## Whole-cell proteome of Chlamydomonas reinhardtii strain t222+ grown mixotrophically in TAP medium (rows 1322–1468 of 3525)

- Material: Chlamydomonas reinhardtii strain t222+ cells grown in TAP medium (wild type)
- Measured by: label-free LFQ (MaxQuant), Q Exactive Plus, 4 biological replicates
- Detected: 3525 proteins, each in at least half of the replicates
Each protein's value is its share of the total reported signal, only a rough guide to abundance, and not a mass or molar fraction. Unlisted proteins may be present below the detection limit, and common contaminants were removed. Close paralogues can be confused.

Rank,Gene,Protein name,Amount (ppm)
1322,CHLRE_02g092400v5,(1 of 1) PTHR10693 - RAS GTPASE-ACTIVATING PROTEIN-BINDING PROTEIN,61
1323,CNX1E,Molybdenum cofactor biosynthesis protein___(1 of 1) 2.10.1.1//2.7.7.75 - Molybdopterin molybdotransferase // Molybdopterin adenylyltransferase,61
1324,COA1,Pantothenate kinase___(1 of 1) 2.7.1.33 - Pantothenate kinase / Pantothenic acid kinase,61
1325,CHLRE_02g080350v5,(1 of 1) K11836 - ubiquitin carboxyl-terminal hydrolase 5/13,61
1326,CHLRE_12g553678v5,//unknown protein//,61
1327,SMP3,"Small nuclear ribonucleoprotein SmE___(1 of 1) K11097 - small nuclear ribonucleoprotein E (SNRPE, SME)",61
1328,CHLRE_07g347100v5,Putative sugar epimerase___(1 of 1) PTHR11122:SF11 - ALDOSE 1-EPIMERASE FAMILY PROTEIN-RELATED,61
1329,OPR36,OctotricoPeptide Repeat Protein___(1 of 85) PTHR21228 - FAST LEU-RICH DOMAIN-CONTAINING,61
1330,CHLRE_02g084750v5,(1 of 1) PTHR24012//PTHR24012:SF497 - FAMILY NOT NAMED // TRNA SELENOCYSTEINE 1-ASSOCIATED PROTEIN 1,61
1331,SAC3,Sulfur acclimation protein 3___(1 of 1) PTHR24343//PTHR24343:SF207 - SERINE/THREONINE KINASE // SERINE/THREONINE-PROTEIN KINASE SRK2C,61
1332,CHLRE_03g169900v5,//unknown protein//,60
1333,RPPK1,"Ribose-phosphate pyrophosphokinase___(1 of 1) K00948 - ribose-phosphate pyrophosphokinase (PRPS, prsA)",60
1334,FAP67,"Flagellar Associated Protein 67___(1 of 4) K00940 - nucleoside-diphosphate kinase (ndk, NME)",60
1335,CHLRE_09g394399v5,"(1 of 1) K14767 - U3 small nucleolar RNA-associated protein 3 (UTP3, SAS10)",60
1336,AOD1,Acetylornithine deacetylase___(1 of 1) 3.5.1.16 - Acetylornithine deacetylase / N-acetylornithinase,60
1337,NUOB13,NADH:ubiquinone oxidoreductase 18 kDa subunit___(1 of 1) K03949 - NADH dehydrogenase (ubiquinone) 1 alpha subcomplex subunit 5 (NDUFA5),60
1338,CHLRE_19g750847v5,"(1 of 1) PTHR10264//PTHR10264:SF27 - BAND 7 PROTEIN-RELATED // STOMATIN-LIKE PROTEIN 2, MITOCHONDRIAL",60
1339,HID1,3-hydroxyisobutyrate dehydrogenase___(1 of 1) 1.1.1.31 - 3-hydroxyisobutyrate dehydrogenase,60
1340,CHLRE_14g627850v5,(1 of 2) 1.17.1.8 - 4-hydroxy-tetrahydrodipicolinate reductase / Dihydrodipicolinate reductase,60
1341,CHLRE_12g503650v5,S-adenosyl-L-methionine-dependent methyltransferase___(1 of 1) PTHR10108//PTHR10108:SF894 - METHYLTRANSFERASE // SUBFAMILY NOT NAMED,60
1342,CHLRE_08g381702v5,(1 of 1) 1.2.1.79 - Succinate-semialdehyde dehydrogenase (NADP(+)),60
1343,HIS5,Histidinol phosphate aminotransferase___(1 of 1) 2.6.1.9 - Histidinol-phosphate transaminase / Imidazolylacetolphosphate aminotransferase,59
1344,IFT139,Intraflagellar transport protein 139___(1 of 1) PTHR14699 - STI2 PROTEIN-RELATED,59
1345,TSA2,"Alanyl-tRNA-synthetase___(1 of 1) PTHR11777:SF14 - ALANINE--TRNA LIGASE, CHLOROPLASTIC-RELATED",59
1346,CHLRE_05g234652v5,(1 of 2) PTHR13748//PTHR13748:SF44 - COBW-RELATED // SUBFAMILY NOT NAMED,59
1347,CHLRE_06g278211v5,//unknown protein//,59
1348,CHLRE_16g679600v5,(1 of 1) K11092 - U2 small nuclear ribonucleoprotein A (SNRPA1),59
1349,HRP5,Hydroxyproline-rich glycoprotein,59
1350,TSV1,Valyl-tRNA synthetase___(1 of 1) PTHR11946:SF76 - ATP BINDING/VALINE-TRNA LIGASE/AMINOACYL-TRNA LIGASE,59
1351,CYP97C3,"Cytochrome P450, CYP97 superfamily___(1 of 1) 1.14.99.45 - Carotene epsilon-monooxygenase / LUT1",59
1352,NUOB4,NADH:ubiquinone oxidoreductase 13 kDa subunit,59
1353,CHLRE_02g107150v5,//unknown protein//,59
1354,MIP1,Aquaporin___(1 of 2) PTHR19139:SF180 - AQUAPORIN-1,59
1355,CHLRE_02g098800v5,(1 of 1) K09586 - endoplasmic reticulum protein 29 (ERP29),59
1356,HXK1,Hexokinase___(1 of 1) K00844 - hexokinase (HK),59
1357,CHLRE_21g752647v5,//unknown protein//,59
1358,FAP106,Uncharacterized protein,59
1359,FAP2,TPR-domain Flagellar Associated Protein 2___(1 of 3) PTHR19959:SF128 - KINESIN LIGHT CHAIN 2,58
1360,CHLRE_03g154950v5,Glutathione S-transferase___(1 of 3) K07393 - putative glutathione S-transferase (ECM4),58
1361,CHLRE_02g110350v5,(1 of 18) PTHR10774 - EXTENDED SYNAPTOTAGMIN-RELATED,58
1362,NUP155,"Nuclear pore protein___(1 of 1) K14312 - nuclear pore complex protein Nup155 (NUP155, NUP170, NUP157)",58
1363,CHLRE_17g731850v5,"Short-chain dehydrogenase/reductase___(1 of 1) 1.3.1.34 - 2,4-dienoyl-CoA reductase (NADPH) / 4-enoyl-CoA reductase (NADPH)",58
1364,CHLRE_09g407600v5,Conserved TenA familiy member___(1 of 1) PTHR20858//PTHR20858:SF18 - PHOSPHOMETHYLPYRIMIDINE KINASE // PROTEIN PET18,58
1365,CHLRE_07g336750v5,//unknown protein//,58
1366,CHLRE_10g425950v5,(1 of 1) PTHR31423//PTHR31423:SF3 - FAMILY NOT NAMED // PROLYL-TRNA SYNTHETASE ASSOCIATED DOMAIN-CONTAINING PROTEIN 1-RELATED,58
1367,rpoC1A,DNA-directed RNA polymerase subunit beta' N-terminal section,58
1368,MAGOH,Mago nashi component of the Exon Junction Complex___(1 of 1) K12877 - protein mago nashi (MAGOH),57
1369,CHLRE_11g467531v5,//unknown protein//,57
1370,CPLD10,HCF173 homolog___(1 of 1) PTHR10366//PTHR10366:SF343 - NAD DEPENDENT EPIMERASE/DEHYDRATASE // SUBFAMILY NOT NAMED,57
1371,CHLRE_16g675958v5,(1 of 2) PTHR10766//PTHR10766:SF49 - TRANSMEMBRANE 9 SUPERFAMILY PROTEIN // SUBFAMILY NOT NAMED,57
1372,CHLRE_04g226250v5,//unknown protein//,57
1373,CHLRE_10g461900v5,Aldo/keto reductase___(1 of 2) PTHR11732:SF255 - ARYL-ALCOHOL DEHYDROGENASE YPL088W-RELATED,57
1374,CHLRE_03g169150v5,(1 of 1) K13161 - heterogeneous nuclear ribonucleoprotein R (HNRNPR),57
1375,SUM1,"Small ubiquitin-like modifier___(1 of 3) K12160 - small ubiquitin-related modifier (SUMO, SMT3)",57
1376,IFT122,Intraflagellar Transport Protein___(1 of 1) PTHR12764//PTHR12764:SF4 - WD REPEAT DOMAIN-RELATED // INTRAFLAGELLAR TRANSPORT PROTEIN 122 HOMOLOG,57
1377,RPN10,"26S proteasome regulatory subunit___(1 of 1) K03029 - 26S proteasome regulatory subunit N10 (PSMD4, RPN10)",57
1378,CHLRE_01g012450v5,(1 of 1) PTHR11254:SF291 - E3 UBIQUITIN-PROTEIN LIGASE HUWE1,56
1379,CAM8,Calmodulin-like protein___(1 of 10) K02183 - calmodulin (CALM),56
1380,GAT1,"Glutamyl tRNA amidotransferase, subunit A___(1 of 1) 6.3.5.7 - Glutaminyl-tRNA synthase (glutamine-hydrolyzing) / Glutamyl-tRNA(Gln) amidotransferase",56
1381,CHLRE_12g541400v5,(1 of 5) PF04366 - Las17-binding protein actin regulator (Ysc84),56
1382,CHLRE_06g271700v5,Metallopeptidase M20 family protein___(1 of 2) 3.4.17.4 - Gly-Xaa carboxypeptidase / Glycine carboxypeptidase,56
1383,CHLRE_11g468356v5,"(1 of 1) K09291 - nucleoprotein TPR (TPR, MLP1, MLP2)",56
1384,CHLRE_08g364700v5,(1 of 2) KOG1457 - RNA binding protein (contains RRM repeats),56
1385,MMP13,Matrix metalloproteinase___(1 of 37) 3.4.24.38 - Gametolysin / Lysin,56
1386,IFT81,Intraflagellar transport protein 81,56
1387,CYP51G1,"Cytochrome P450, CYP51 superfamily___(1 of 1) 1.14.13.70 - Sterol 14-alpha-demethylase / Obtusufoliol 14-demethylase",56
1388,CHLRE_16g683793v5,"(1 of 1) K14843 - pescadillo (PES1, NOP7)",56
1389,CHLRE_12g503450v5,Uncharacterized protein,56
1390,LCI2,Low-CO2 inducible protein___(1 of 1) PTHR24067//PTHR24067:SF41//PTHR31356 - UBIQUITIN-CONJUGATING ENZYME E2 // AKT-INTERACTING PROTEIN // FAMILY NOT NAMED,56
1391,FAP356,Flagellar Associated Protein 356___(1 of 268) PTHR23257 - SERINE-THREONINE PROTEIN KINASE,56
1392,HLM1,"Histone-lysine N-methyltransferase___(1 of 1) K12200 - programmed cell death 6-interacting protein (PDCD6IP, ALIX, RIM20)",56
1393,CHLRE_12g533050v5,"(1 of 1) K14538 - nuclear GTP-binding protein (NUG1, GNL3)",56
1394,CHLRE_06g278236v5,Putative ubiquinone / menaquinone biosynthesis methyltransferase___(1 of 1) PTHR10108//PTHR10108:SF871 - METHYLTRANSFERASE // METHYLTRANSFERASE,56
1395,MAP2,Methionine aminopeptidase___(1 of 1) PTHR10804:SF9 - METHIONINE AMINOPEPTIDASE 2,55
1396,CHLRE_12g540076v5,(1 of 1) PTHR13980:SF15 - FACT COMPLEX SUBUNIT SPT16,55
1397,MRP2,"ABC transporter, multidrug resistance associated protein___(1 of 13) 3.6.3.44 - Xenobiotic-transporting ATPase / Steroid-transporting ATPase",55
1398,TGD2,trigalactosyldiacylglycerol 2___(1 of 2) PF02470 - MlaD protein (MlaD),55
1399,ANK29,Uncharacterized protein,55
1400,CHLRE_13g603500v5,//unknown protein//,55
1401,CHLRE_12g537050v5,//unknown protein//,55
1402,CEP6,Cysteine endopeptidase___(1 of 1) PTHR12411//PTHR12411:SF332 - CYSTEINE PROTEASE FAMILY C1-RELATED // SUBFAMILY NOT NAMED,55
1403,PBB1,"20S proteasome beta subunit B, type beta 2___(1 of 1) K02739 - 20S proteasome subunit beta 2 (PSMB7)",55
1404,PKS3,Type III polyketide synthase___(1 of 3) K15397 - 3-ketoacyl-CoA synthase (KCS),55
1405,CHLRE_09g394621v5,(1 of 4) KOG0993 - Rab5 GTPase effector Rabaptin-5,55
1406,IFT140,Intraflagellar Transport Protein 140___(1 of 1) PTHR15722//PTHR15722:SF7 - IFT140/172-RELATED // INTRAFLAGELLAR TRANSPORT PROTEIN 140 HOMOLOG,55
1407,WHI,"Whirly domain protein___(1 of 1) PTHR31745//PTHR31745:SF1 - FAMILY NOT NAMED // SINGLE-STRANDED DNA-BINDING PROTEIN WHY2, MITOCHONDRIAL",55
1408,MAP1A,Methionine aminopeptidase___(1 of 1) PTHR10804:SF13 - METHIONINE AMINOPEPTIDASE 1,55
1409,SRS10,"Serine/arginine-rich pre-mRNA splicing factor___(1 of 2) K12893 - splicing factor, arginine/serine-rich 4/5/6 (SFRS4_5_6)",54
1410,TRXx,"Thioredoxin x, chloroplastic___(1 of 1) PTHR10438//PTHR10438:SF270 - THIOREDOXIN // THIOREDOXIN X, CHLOROPLASTIC",54
1411,CGL21,Conserved in the Green Lineage,54
1412,CHLRE_12g541600v5,//unknown protein//,54
1413,PPP16,Phosphoprotein phosphatase 2C-related___(1 of 14) KOG0698 - Serine/threonine protein phosphatase,54
1414,FTSH4,FtsH-like ATPase/metalloprotease___(1 of 1) K08955 - ATP-dependent metalloprotease,54
1415,CHLRE_15g636800v5,Glutathione S-transferase___(1 of 15) 2.5.1.18 - Glutathione transferase / S-(hydroxyalkyl)glutathione lyase,54
1416,CGL59,Conserved in the Green Lineage,54
1417,CHLRE_11g468353v5,(1 of 2) PTHR11537//PTHR11537:SF14 - VOLTAGE-GATED POTASSIUM CHANNEL // SUBFAMILY NOT NAMED,54
1418,NRX2,Nucleoredoxin___(1 of 3) K17609 - nucleoredoxin,54
1419,IFT74,Intraflagellar transport protein 74,54
1420,CHLRE_09g406983v5,(1 of 6) PTHR13748//PTHR13748:SF4 - COBW-RELATED // COBW DOMAIN-CONTAINING PROTEIN DDB_G0274527,53
1421,CHLRE_09g393728v5,(1 of 3) K05302 - SET domain-containing protein 6 (SETD6),53
1422,CHLRE_06g273500v5,Apyrase ortholog___(1 of 1) K14641 - apyrase (APY1_2),53
1423,CGL52,Uncharacterized protein,53
1424,CYB1,Cytochrome b5 flavohemoprotein___(1 of 4) PTHR19359 - CYTOCHROME B5,53
1425,MME1,"Malate dehydrogenase, decarboxylating___(1 of 1) 1.1.1.39",53
1426,EBP1,"Microtubule plus-end binding protein EB1___(1 of 1) K10436 - microtubule-associated protein, RP/EB family (MAPRE)",53
1427,XRN1,"5 to 3 exoribonuclease___(1 of 1) K12618 - 5-3 exoribonuclease 1 (XRN1, SEP1, KEM1)",53
1428,CHLRE_06g282900v5,"(1 of 1) K09288 - coiled-coil domain-containing protein 6 (CCDC6, PTC)",53
1429,DPE2,"alpha-1,4-glucanotransferase___(1 of 1) PTHR32518:SF3 - 4-ALPHA-GLUCANOTRANSFERASE DPE2",53
1430,NDA1,Type-II NADH dehydrogenase___(1 of 3) K17871 - NADH:ubiquinone reductase (non-electrogenic) (ndh1),53
1431,SCLP50,Serine carboxypeptidase___(1 of 3) K09645 - vitellogenic carboxypeptidase-like protein,53
1432,CHLRE_16g668200v5,"PHD-type zinc-finger protein___(1 of 1) KOG1973 - Chromatin remodeling protein, contains PHD Zn-finger",52
1433,CHLG,Chlorophyll synthetase___(1 of 1) 2.5.1.62 - Chlorophyll synthase,52
1434,PIN4,"Peptidyl-prolyl cis-trans isomerase, parvulin-type___(1 of 1) K09578 - peptidyl-prolyl cis-trans isomerase NIMA-interacting 1 (PIN1)",52
1435,NSG11,Cofilin/tropomyosin-type actin-binding protein___(1 of 1) K05765 - cofilin (CFL),52
1436,TSY1,"Tyrosyl-tRNA synthetase___(1 of 1) PTHR11766:SF0 - TYROSINE--TRNA LIGASE, MITOCHONDRIAL",52
1437,CHLRE_03g181200v5,(1 of 1) K01969 - 3-methylcrotonyl-CoA carboxylase beta subunit (E6.4.1.4B),52
1438,CHLRE_14g616700v5,(1 of 1) 2.6.1.57 - Aromatic-amino-acid transaminase,52
1439,CHLRE_01g014050v5,(1 of 1) PTHR12681 - ZINC FINGER-CONTAINING PROTEIN P48ZNF,52
1440,CHLRE_06g308450v5,"(1 of 1) PTHR35299:SF2 - RUBISCO ACCUMULATION FACTOR 1, CHLOROPLASTIC-RELATED",52
1441,CHLRE_16g657350v5,(1 of 4) PTHR24343//PTHR24343:SF167 - SERINE/THREONINE KINASE // SUBFAMILY NOT NAMED,52
1442,RPS21,"Cytosolic 80S ribosomal protein S21___(1 of 1) K02971 - small subunit ribosomal protein S21e (RP-S21e, RPS21)",52
1443,CHLRE_13g589167v5,//unknown protein//,52
1444,GGPS,"Geranylgeranyl pyrophosphate synthase, putative chloroplast precursor___(1 of 1) 2.5.1.29 - Geranylgeranyl diphosphate synthase / Geranylgeranyl-PP synthetase",52
1445,FAP33,Flagellar Associated Protein 33___(1 of 34) PTHR24198 - ANKYRIN REPEAT AND PROTEIN KINASE DOMAIN-CONTAINING PROTEIN,52
1446,SUI1B,Translation initiation factor SUI1 family protein___(1 of 1) PTHR12789 - DENSITY-REGULATED PROTEIN HOMOLOG,51
1447,CHLRE_19g751197v5,(1 of 1) K14794 - ribosomal RNA-processing protein 12 (RRP12),51
1448,CHLRE_16g675350v5,(1 of 1) 3.4.14.10 - Tripeptidyl-peptidase II / Tripeptidyl peptidase,51
1449,CHLRE_12g538100v5,Glutathione S-transferase___(1 of 3) K07393 - putative glutathione S-transferase (ECM4),51
1450,NGB1,Nucleolar GTP-binding protein___(1 of 1) PTHR11702//PTHR11702:SF4 - DEVELOPMENTALLY REGULATED GTP-BINDING PROTEIN-RELATED // NUCLEOLAR GTP-BINDING PROTEIN 1,51
1451,CMK1,"4-diphosphocytidyl-2-C-methyl-D-erythritol kinase, chloroplast precursor___(1 of 1) 2.7.1.148 - 4-(cytidine 5-diphospho)-2-C-methyl-D-erythritol kinase / CMK",51
1452,CHLRE_16g679800v5,(1 of 2) PTHR17630//PTHR17630:SF43 - DIENELACTONE HYDROLASE // SUBFAMILY NOT NAMED,51
1453,CCD1,"related to carotenoid 9,10-9,10 cleavage dioxygenase___(1 of 1) K11159 - carotenoid cleavage dioxygenase (K11159)",51
1454,CHLRE_09g396326v5,(1 of 2) PF02213 - GYF domain (GYF),51
1455,CHLRE_09g401108v5,//unknown protein//,51
1456,GLK1,Glucokinase___(1 of 1) 2.7.1.2 - Glucokinase / Glucose kinase,51
1457,GIP1,Glyoxylate induced protein___(1 of 1) 3.5.3.26 - (S)-ureidoglycine aminohydrolase,51
1458,CSK7,Casein kinase II-related Ser/Thr kinase___(1 of 3) K03097 - casein kinase II subunit alpha (CSNK2A),51
1459,CHLRE_16g682800v5,//unknown protein//,51
1460,CHLRE_03g193700v5,(1 of 1) PTHR10992//PTHR10992:SF749 - ALPHA/BETA HYDROLASE FOLD-CONTAINING PROTEIN // SUBFAMILY NOT NAMED,51
1461,NUO17,NADH:ubiquinone oxidoreductase 17 kDa subunit,51
1462,CHLRE_06g261750v5,"putative chloride channel___(1 of 10) PF01062 - Bestrophin, RFP-TM, chloride channel (Bestrophin)",50
1463,CHLRE_01g012350v5,(1 of 1) K02331 - DNA polymerase phi,50
1464,CHLRE_10g452350v5,//unknown protein//,50
1465,CPLD61,Conserved in the Plant Lineage and Diatoms___(1 of 3) PF13599,50
1466,TEF4,Rhodanese-like protein___(1 of 25) PF00581 - Rhodanese-like domain (Rhodanese),50
1467,CHLRE_02g078507v5,(1 of 3) PF13326 - Photosystem II Pbs27 (PSII_Pbs27),50
1468,FAP25,Flagellar Associated Protein 25___(1 of 1) PF11539 - Protein of unknown function (DUF3228) (DUF3228),50